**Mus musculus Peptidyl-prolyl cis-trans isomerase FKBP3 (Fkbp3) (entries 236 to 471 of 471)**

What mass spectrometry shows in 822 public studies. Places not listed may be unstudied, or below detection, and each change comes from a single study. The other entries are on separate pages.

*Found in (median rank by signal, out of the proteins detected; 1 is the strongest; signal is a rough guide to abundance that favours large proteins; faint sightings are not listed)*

peritoneal mast cells — no. 1200 of 4700 (1 study)
CT26 cells — no. 830 of 2100 (1 study)
ML-1 cells — no. 1500 of 7000 (1 study)
striatum — no. 1300 of 5400 (8 studies, middle half 1200 to 1800)
kidney (Mus musculus with Mouse kidney parvovirus) — no. 840 of 2100 (1 study)
nucleus accumbens — no. 1400 of 5400 (1 study)
full-grown oocytes — no. 1000 of 3200 (2 studies, 860 to 1200)
glomerulus — no. 1200 of 4200 (5 studies, 790 to 1700)
lens fiber cells — no. 890 of 2300 (1 study)
E0771 cells — no. 1400 of 6000 (1 study)
hypothalamus — no. 1200 of 3900 (9 studies, middle half 1100 to 1300)
rod photoreceptors — no. 620 of 1100 (1 study)
TtT/GF cells — no. 840 of 2000 (1 study)
distal colon — no. 1500 of 6000 (1 study)
dentate gyrus — no. 1200 of 3800 (2 studies, 760 to 1600)
N9 microglia — no. 1500 of 6300 (1 study)
bone marrow-derived macrophages — no. 1500 of 6100 (9 studies, middle half 1200 to 1600)
ileum — no. 1500 of 6100 (1 study)
colonic mucus — no. 750 of 1500 (1 study)
blood plasma — no. 950 of 2400 (1 study)
skin — no. 1000 of 2600 (4 studies, 610 to 1200)
forebrain — no. 1400 of 4700 (2 studies, 1200 to 1500)
kidney cortex — no. 840 of 1700 (2 studies, 780 to 890)
Hoxb8-derived neutrophils — no. 1300 of 3900 (1 study)
prefrontal cortex — no. 1500 of 5600 (4 studies, 1200 to 2300)
bone marrow monocytes — no. 1300 of 4100 (1 study)
hippocampal slice culture — no. 850 of 1800 (1 study)
lung — no. 1500 of 5700 (18 studies, middle half 1100 to 1700)
proximal colon — no. 1600 of 5900 (1 study)
MH22a cells — no. 1600 of 6300 (1 study)
olfactory bulb — no. 1300 of 3600 (3 studies, 1100 to 2500)
gonadal white adipocytes — no. 1800 of 7600 (1 study)
cerebellum — no. 1200 of 3500 (12 studies, middle half 1000 to 1600)
colon (Mus musculus with Citrobacter rodentium) — no. 1500 of 4700 (1 study)
reticulocytes — no. 950 of 2000 (1 study)
dorsal root ganglion macrophages — no. 930 of 1900 (1 study)
corpus callosum — no. 1600 of 5100 (2 studies, 1200 to 1900)
hepatocytes — no. 1600 of 5300 (4 studies, 310 to 3000)
cerebrospinal fluid — no. 1000 of 2000 (2 studies, 990 to 1000)
pancreatic cancer organoids — no. 1600 of 5100 (1 study)
lung tumor-derived cells — no. 950 of 1800 (1 study)
ventral tegmental area — no. 1300 of 3200 (1 study)
lung neutrophils — no. 1400 of 4000 (2 studies, 1300 to 1500)
cecum — no. 1500 of 4200 (1 study)
intestinal epithelial cells — no. 1900 of 7300 (1 study)
motor cortex — no. 1000 of 2100 (1 study)
RIL-175 cells — no. 1000 of 1900 (1 study)
hippocampus — no. 1500 of 4200 (43 studies, middle half 1100 to 1700)
glomerular endothelial cells — no. 1500 of 4000 (1 study)
late 2-cell embryo — no. 1700 of 5200 (2 studies, 990 to 2500)
preosteoclasts — no. 1800 of 5600 (1 study)
aorta — no. 1600 of 4400 (3 studies, 1500 to 2000)
pulmonary artery smooth muscle cells — no. 1200 of 2200 (1 study)
astrocytes — no. 2100 of 6800 (2 studies, 1400 to 2700)
brain endothelial cells — no. 1600 of 4300 (5 studies, 1200 to 1800)
adipose tissue — no. 2100 of 6500 (1 study)
lymph node fibroblastic reticular cells — no. 1300 of 2800 (1 study)
late 1-cell embryo — no. 1900 of 5200 (2 studies, 1100 to 2700)
colon — no. 1500 of 3400 (11 studies, middle half 1000 to 1700)
alveolar type 2 cells — no. 1600 of 3700 (1 study)
colon epithelial cells — no. 2000 of 5800 (4 studies, 720 to 2300)
colon crypt stem cells — no. 1100 of 1600 (1 study)
liver sinusoidal endothelial cells — no. 2200 of 6500 (1 study)
intestinal crypts — no. 1700 of 4100 (1 study)
spinal cord macrophages — no. 2600 of 8400 (1 study)
medial prefrontal cortex — no. 1400 of 2400 (1 study)
saliva — no. 1500 of 2700 (1 study)
thalamus — no. 2700 of 8800 (1 study)
cecal submucosal edema — no. 1300 of 2100 (1 study)
small intestine epithelium — no. 1900 of 4200 (2 studies, 1700 to 2100)
1-cell embryo — no. 1500 of 2500 (1 study)
bone marrow-derived dendritic cells — no. 1700 of 2900 (2 studies, 1600 to 1800)
bone marrow-derived macrophages (Mus musculus with Mycobacterium avium) — no. 1500 of 2100 (1 study)
sperm — no. 2200 of 4600 (2 studies, 2100 to 2300)
mixed forebrain culture — no. 1900 of 3300 (1 study)
alveolar macrophages — no. 2400 of 4000 (1 study)
colon epithelium (Mus musculus with Citrobacter rodentium) — no. 3100 of 6300 (1 study)
activated CD4+ T cells — no. 2700 of 4600 (2 studies)
gastric epithelial cells — no. 2800 of 4400 (1 study)
liver endothelial cells — no. 2800 of 4100 (1 study)
hippocampal graft (Homo sapiens with Mus musculus) — no. 4800 of 7600 (1 study)

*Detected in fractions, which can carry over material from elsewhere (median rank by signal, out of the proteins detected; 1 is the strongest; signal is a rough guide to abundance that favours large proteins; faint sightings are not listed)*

kidney, nuclear extract — no. 220 of 7200 (1 study)
J774 macrophages, light membranes — no. 170 of 3100 (1 study)
mesothelial cells, cytosol — no. 200 of 4200 (1 study)
liver, nuclear extract — no. 270 of 6500 (1 study)
embryonic stem cells, nucleus — no. 270 of 5400 (2 studies, 260 to 280)
frontal cortex, synaptosomes — no. 200 of 3000 (1 study)
MIN6 cells, culture medium — no. 120 of 1100 (1 study)
cortical cultures, culture medium (Mus musculus with Human alphaherpesvirus 1) — no. 190 of 2600 (1 study)
heart left ventricle, soluble fraction — no. 280 of 3800 (1 study)
blood plasma, extracellular vesicles — no. 180 of 1500 (1 study)
cortical cultures, culture medium — no. 240 of 2500 (1 study)
stem cells, chromatin — no. 350 of 4300 (1 study)
skeletal muscle, soluble fraction — no. 310 of 3100 (1 study)
retina photoreceptor segments, photoreceptor segments — no. 310 of 3000 (1 study)
liver, post-nuclear supernatant — no. 350 of 3800 (1 study)
bone marrow, cytoplasm — no. 510 of 7300 (1 study)
small intestinal epithelial cells, cytosol — no. 420 of 4900 (1 study)
mesothelial cells, membranes — no. 480 of 6000 (1 study)
embryonic stem cells, cytosol — no. 360 of 3300 (1 study)
Tm1 cells, culture medium — no. 190 of 940 (1 study)
cortical neuron soma, soma — no. 480 of 5800 (1 study)
embryonic stem cells, acid-extracted histones — no. 220 of 1200 (1 study)
B16-F10 cells, protein aggregates — no. 240 of 1400 (1 study)
embryonic stem cells, ribosome-associated proteins — no. 180 of 730 (1 study)
C2C12 cells, cytoplasm — no. 570 of 6900 (1 study)
Melan-a cells, culture medium — no. 210 of 850 (1 study)
skeletal muscle, myofibrillar fraction — no. 240 of 1100 (1 study)
cancer-associated fibroblasts, culture medium — no. 430 of 3400 (1 study)
embryonic stem cells, ribosome pellet — no. 200 of 730 (1 study)
cytotoxic T cells, culture medium — no. 240 of 1000 (1 study)
embryonic stem cells, nuclear extract — no. 430 of 3200 (2 studies, 300 to 560)
retina outer nuclear layer, outer nuclear layer — no. 450 of 3200 (1 study)
inferior colliculus, synaptosome-enriched P2 fraction — no. 640 of 4700 (1 study)
Neuro-2a cells, soluble fraction — no. 330 of 1300 (1 study)
heart, decellularized extracellular matrix — no. 490 of 2600 (1 study)
gonadal white adipocytes, culture medium — no. 800 of 6900 (1 study)
gastrocnemius muscle, soluble fraction — no. 650 of 4300 (1 study)
embryonic fibroblasts, culture medium — no. 480 of 2300 (2 studies, 250 to 720)
lung, nuclear extract — no. 870 of 7400 (1 study)
liver, cytoplasm — no. 840 of 6600 (1 study)
brain endothelial cells, culture medium — no. 460 of 2000 (1 study)
primary hepatocytes, culture medium — no. 560 of 2900 (1 study)
heart, membranes — no. 660 of 3800 (2 studies, 490 to 830)
hepatic stellate cells, cytosol — no. 600 of 3100 (1 study)
pancreas, soluble fraction — no. 690 of 4000 (1 study)
embryonic fibroblasts, membranes — no. 690 of 3700 (1 study)
MC38 cells, culture medium — no. 490 of 1800 (1 study)
cerebral cortex, synaptic fraction — no. 480 of 1700 (1 study)
MH-S cells, extracellular vesicles — no. 790 of 4300 (1 study)
heart, mitochondria — no. 600 of 2400 (2 studies, 510 to 700)
astrocytes, culture medium — no. 750 of 3400 (1 study)
cerebral cortex, cytosol — no. 1200 of 8200 (1 study)
hippocampus, synaptosomes — no. 740 of 3100 (3 studies, 570 to 1500)
brain, nucleus — no. 740 of 3100 (1 study)
9091 pancreatic cancer cells, culture medium — no. 700 of 2700 (1 study)
brown adipocytes, mitochondria — no. 780 of 3200 (1 study)
small intestinal epithelial cells, membranes — no. 1100 of 6400 (1 study)
bone marrow, membranes — no. 1300 of 8500 (1 study)
striatum, synaptosomes — no. 1200 of 7800 (1 study)
pancreatic cancer cells, culture medium — no. 780 of 2800 (1 study)
hippocampus, cytosol — no. 1300 of 7800 (1 study)
8661 pancreatic cancer cells, culture medium — no. 780 of 2600 (1 study)
retina, membranes — no. 1000 of 4200 (1 study)
embryonic stem cells, chromatin — no. 1400 of 6100 (2 studies, 1000 to 1700)
liver, membranes — no. 1000 of 3500 (1 study)
bone marrow neutrophils, neutrophil extracellular traps (Mus musculus with SFTS virus) — no. 1200 of 4200 (1 study)
brain microvessels, microvascular fragments — no. 1700 of 9100 (1 study)
bone marrow neutrophils, neutrophil extracellular traps — no. 1300 of 4600 (1 study)
cerebral cortex, synaptosomes — no. 1800 of 8100 (1 study)

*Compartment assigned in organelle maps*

60s ribosomal subunit (UniProt gives nucleus) — E14TG2a cells
60S ribosome (UniProt gives nucleus) — E14TG2a cells

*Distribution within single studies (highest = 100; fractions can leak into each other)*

left ventricle 100, right ventricle 89, left atrium 40, right atrium 27
thymus 100, spleen 89, lung 3, kidney 2
muscle-tendon junction 100, skeletal muscle 89, tendon 17
BV-2 cells 100, cultured microglia 23, microglia 16
skeletal muscle 100, heart 60, kidney 24, liver 22, down to lung 9
dorsal root ganglion 100, dorsal spinal cord 44, sciatic nerve 39, paw skin 30
fractions of neural stem cells: cytosol 100, whole 62, nucleus 40
fractions of 4T1 cells: large extracellular vesicles 100, 2800 g pellet 100, blebbisomes 59, small extracellular vesicles 44, down to motile vesicles 32

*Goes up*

trametinib plus nintedanib (3 days) vs untreated — secreted proteins in concentrated culture supernatant of mouse 9091 pancreatic cancer cells — 1.8-fold (n=3)
trametinib plus nintedanib (7 days) vs untreated — secreted proteins in concentrated culture supernatant of mouse 9091 pancreatic cancer cells — 1.8-fold (n=3)
smooth muscle Srf knockout vs Cre-negative control — whole aorta of Srf-floxed mice treated with tamoxifen — 1.8-fold (n=6)
activated vs naive — primary B cells from mouse lymph nodes — 1.6-fold (n=3)
anti-IgM (40 h) vs naive — B cells purified from lymph nodes of adult C57BL/6 mice — 1.8-fold (n=3)
anti-IgM + anti-CD40 (40 h) vs naive — B cells purified from lymph nodes of adult C57BL/6 mice — 1.8-fold (n=3)
anti-IgM + anti-CD40 + IL-4 (40 h) vs naive — B cells purified from lymph nodes of adult C57BL/6 mice — 1.6-fold (n=3)
blastocyst vs full-grown oocyte — blastocysts from C57BL/6J female x PWK/PhJ male mice, cultured in vitro from 8-cell embryos vs full-grown oocytes of C57BL/6J female mice — 1.9-fold (n=2)
day 3 vs day 0 of reprogramming, wild-type — mouse embryonic fibroblasts and early iPSC colonies during reprogramming with Yamanaka factors — 1.9-fold (n=3)
2i + LIF medium vs serum + LIF medium — chromatin purified by SPACE from 46C mouse embryonic stem cells — 2.5-fold (n=2)
96 h vs 0 h — mouse embryonic stem cell-derived gastruloids — 1.6-fold (n=3)
120 h vs 0 h — mouse embryonic stem cell-derived gastruloids — 1.7-fold (n=3)
heterozygous Chchd10 mutant knock-in vs wild type — heart tissue of mice — 1.4-fold (n=4)
bleomycin vs saline, in Vcan heterozygous mice — lung tissue of mice — 5.4-fold (n=3)
lorlatinib vs DMSO — mouse lung tumor-derived cells expressing Eml4-Alk variant 1 — 1.7-fold (n=4)
IL-4 vs untreated — cultured primary mouse mast cells — 1.7-fold (n=4)
IgE and IL-4 vs untreated — cultured primary mouse mast cells — 1.5-fold (n=4)
Ndufs4 knockout vs non-targeting control — allograft tumors of mouse melanoma cells grown in C57BL/6 mice — 1.4-fold (n=4)
lean-mouse adipocyte EVs (ultracentrifugation) vs vehicle — SILAC heavy-labelled mouse MIN6 insulinoma cells — 1.5-fold (n=4)
IFN-γ activation vs resting — phagosomes isolated from RAW264.7 mouse macrophages — quantified only in IFN-γ (n=3)
smooth muscle-specific LRP1 knockout vs wild type — superior mesenteric artery of 14-week-old mice — 3.2-fold (n=4)

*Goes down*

Compound 27 Elovl1 inhibitor (7 days) vs vehicle — membrane fraction of bone marrow cells from INR leukemic mice co-cultured with bone marrow endothelial cells — 1.9-fold (n=3)
4 weeks vs 1 week of age — brain of C57BL/6J mice — 1.9-fold (n=9)
CD3/CD28 activation for 24 h vs non-stimulated, empty vector — primary CD4+ T cells from mice transduced with an empty vector — 1.6-fold (n=4)
CD3/CD28 activation for 48 h vs non-stimulated, empty vector — primary CD4+ T cells from mice transduced with an empty vector — 1.9-fold (n=4)
wild-type C. rodentium-attached cells (6 dpi) vs uninfected — EpCAM+ colonic epithelial cells sorted from distal colon of C57BL/6 mice — 1.7-fold (n=3)
CRM12 C. rodentium-attached cells (6 dpi) vs uninfected — EpCAM+ colonic epithelial cells sorted from distal colon of C57BL/6 mice — 1.9-fold (n=3)
C. rodentium-attached vs non-attached cells, CRM12 infection at 6 dpi — EpCAM+ colonic epithelial cells sorted from distal colon of C57BL/6 mice — 1.5-fold (n=3)
CYLD-deficient vs wild-type, day 3 of reprogramming — mouse embryonic fibroblasts and early iPSC colonies during reprogramming with Yamanaka factors — 2-fold (n=3)
CYLD-deficient vs wild-type, day 4 of reprogramming — mouse embryonic fibroblasts and early iPSC colonies during reprogramming with Yamanaka factors — 2.1-fold (n=3)
epiblast-like stem cells (72 h) vs 2iL ground state — mouse E14Tg2a embryonic stem cells — 1.5-fold (n=3)
2iL to serum/LIF for 3 days vs 2iL — mouse E14Tg2a embryonic stem cells — 1.5-fold (n=3)
2iL to serum/LIF for 7 days vs 2iL — mouse E14Tg2a embryonic stem cells — 1.6-fold (n=3)
COX10 knockout vs wild type — gastrocnemius muscle of adult male mice — 1.6-fold (n=3)
day 4 neutrophils vs day 0 progenitors, control cells — neutrophils differentiated from mouse Hoxb8 cells for 4 days vs mouse Hoxb8 cell-derived progenitors, before differentiation — 3.5-fold (n=3)
postnatal day 30 vs postnatal day 1, wild type — whole lenses of postnatal day 30 C57BL/6J mice vs whole lenses of postnatal day 1 C57BL/6J mice — 1.4-fold (n=3)
DEN-induced tumor vs saline-treated liver — mitochondria isolated from liver of adult C3H/HeJ mice — 3.7-fold (n=8)
CCl4 vs olive oil control — liver of male C57BL/6 mice — 1.4-fold (n=3)
hepatocyte-specific Atg7 knockout vs control — cytoplasmic fraction of livers from 3-month-old C57BL/6 mice — 1.5-fold
postnatal day 5 vs day 2 — oocytes isolated from mouse ovaries — 2.1-fold (n=6)
24 h 2D culture of primary hepatocytes vs whole liver — primary hepatocytes isolated from liver of adult male C57BL/6NTac mice and 2D-cultured vs liver of adult male C57BL/6NTac mice — 2.7-fold (n=8)
DMXAA (4 h) vs DMSO — serum-free conditioned medium of mouse RAW264.7 macrophage cells — 2.7-fold (n=3)
AdipoR1 knockout vs wild type — neural retina of mice — 1.5-fold (n=6)
Pkp2 conditional knockout vs control — right ventricle of mice — 1.4-fold (n=5)
activated (CD11a-positive) vs control (CD11a-negative) CD4+ T cells, in P2rx7 knockout mice — flow-sorted splenic CD4+ T cells from Plasmodium chabaudi-infected mice at day 6 of infection — 1.7-fold (n=3)
hypoxia vs normoxia, wild type — murine T cells — 1.6-fold (n=4)

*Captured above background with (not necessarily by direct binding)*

ADNP2-Avi-3xFLAG pull-down vs untagged control — streptavidin pull-downs from mouse embryonic stem cells — 2.3-fold (n=3)

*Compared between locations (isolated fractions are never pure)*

MoVes vs large EVs — extracellular vesicles from mouse 4T1 breast cancer cells — 3.5-fold lower (n=3)
brain capillary fraction vs whole brain lysate — Mus musculus — 4.2-fold lower (n=4)
isolated brain endothelial cells vs full brain tissue — Mus musculus — 1.6-fold lower (n=4)
GFP-positive interneurons vs GFP-negative cells, both from sham mice — Mus musculus — 1.7-fold higher (n=6)
GFP-positive interneurons vs GFP-negative cells, both sham — Mus musculus — 1.6-fold higher (n=6)
dorsal spinal cord vs dorsal root ganglia — Mus musculus — 2.2-fold lower (n=6)
kidney vs brain — Mus musculus — 1.4-fold higher (n=2)
left atrium vs left ventricle — heart tissue of mice — 2.4-fold lower (n=3)
Lgr5-high cells vs Lgr5-low cells — Mus musculus — 1.8-fold higher (n=12)
liver vs brain — Mus musculus — 1.6-fold higher (n=2)
liver vs brain — Mus musculus — 1.4-fold higher (n=2)
lung vs liver, ZT7 — Mus musculus nuclear extract — 3.6-fold lower (n=3)
lung vs liver, ZT10 — Mus musculus nuclear extract — 3.5-fold lower (n=3)
mesangial cells vs endothelial cells — Mus musculus — 2.6-fold lower (n=5)
nucleus vs whole cell input — mouse neural stem cells — 1.5-fold lower (n=4)
nucleus vs cytosol — mouse neural stem cells — 2.5-fold lower (n=4)
outer nuclear layer vs photoreceptor segments, in control mice — Mus musculus — 1.6-fold lower (n=6)
right atrium vs right ventricle — heart tissue of mice — 2.9-fold lower (n=3)
epithelial cell-enriched fraction vs whole jejunum tissue — Mus musculus — 1.7-fold lower (n=9)
TIS vs parental cell lysate — Mus musculus T-cell blasts — 3.9-fold lower (n=3)
exosomes vs parental cell lysate — Mus musculus T-cell blasts — 2.5-fold lower (n=3)
TIS vs parental cell lysate — Mus musculus T-cell blasts — 2.7-fold lower (n=3)
exosomes vs parental cell lysate — Mus musculus T-cell blasts — 3.6-fold lower (n=3)
tendon vs central muscle — soleus muscle of mice, dissected into parts — 5.2-fold lower (n=4)
tendon vs muscle-tendon junction — soleus muscle of mice, dissected into parts — 5.8-fold lower (n=4)

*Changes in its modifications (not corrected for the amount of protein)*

S36 phosphorylation (Q62446): quizartinib (24 h) vs untreated — mouse Ba/F3 cells expressing FLT3-ITD with the insertion in the juxtamembrane domain — 2-fold higher (n=4)
S36 phosphorylation (Q62446): TrkC D240A;D242A knock-in vs wild type — cortex of 4-6 week-old mice — 1.3-fold lower (n=4)
S36 phosphorylation (Q62446): human ULK1 re-expression vs vector control, both starved in HBSS — ULK1/ULK2 double knockout mouse embryonic fibroblasts — 3.3-fold higher (n=5)
T103 phosphorylation (Q62446): pilocarpine-induced status epilepticus vs mock treatment, both 24 h after, diazepam given to both — hippocampus of adult male C57BL/6N mice — 1.3-fold lower (n=4)